Dp16 Down syndrome model versus wild-type mice on a high-fat diet: negative-mode plasma metabolites

Dp16 mice, which carry an extra copy of the mouse chromosome 16 segment syntenic with human chromosome 21, and wild-type mice were both fed a 60% fat diet for eight weeks from weaning age. Plasma metabolites were then measured by reversed-phase LC-MS in negative ion mode.

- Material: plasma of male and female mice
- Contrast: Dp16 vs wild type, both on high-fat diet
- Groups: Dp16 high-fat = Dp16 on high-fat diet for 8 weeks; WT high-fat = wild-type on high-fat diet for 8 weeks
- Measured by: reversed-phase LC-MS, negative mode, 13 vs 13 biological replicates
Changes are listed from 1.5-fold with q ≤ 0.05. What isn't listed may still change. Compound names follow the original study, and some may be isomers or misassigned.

Of 94 compounds tested, none was higher and 1 lower in “Dp16 high-fat” than in “WT high-fat”.

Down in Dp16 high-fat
- EPA	1.8-fold, q=0.001

Eicosapentaenoic acid, an omega-3 fatty acid, is lower in Dp16 mice. Bile acids, the main focus of this study, are not part of this metabolite panel.